Title: Il18 knockout versus wild-type recruited liver macrophages from LPS-stimulated mice

Recruited macrophages were sorted from the livers of Il18 knockout and wild-type mice, both after LPS stimulation. Interleukin-18 is an IL-1 family cytokine that inflammasome-activated caspase-1 cleaves into its active form, and it drives interferon-gamma production by T and NK cells. The study proposed that Il18 helps distinguish recruited from tissue-resident macrophages in the liver and lung.

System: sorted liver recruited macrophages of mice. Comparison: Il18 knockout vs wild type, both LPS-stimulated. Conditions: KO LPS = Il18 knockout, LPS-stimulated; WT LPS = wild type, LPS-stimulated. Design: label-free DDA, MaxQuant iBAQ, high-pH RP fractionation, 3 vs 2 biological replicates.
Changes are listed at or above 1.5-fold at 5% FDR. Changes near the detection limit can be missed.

Of 1 proteins compared, none was higher and 1 lower in “KO LPS” than in “WT LPS”.

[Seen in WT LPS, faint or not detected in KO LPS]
gene name,protein name,replicates detected
Il18,Interleukin-18,2/2

Interleukin-18 was detected in wild-type cells but not in knockout cells, which confirms the genotype.